Title: Macaca fascicularis Zinc finger FYVE-type containing 21 (ZFYVE21)

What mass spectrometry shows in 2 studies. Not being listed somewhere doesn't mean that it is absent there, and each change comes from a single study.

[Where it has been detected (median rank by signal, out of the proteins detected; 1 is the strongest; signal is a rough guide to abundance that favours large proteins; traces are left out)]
* cerebral cortex — no. 2700 of 5300 (1 study)
* spinal cord — no. 2800 of 5200 (1 study)
* liver — no. 2900 of 4300 (1 study)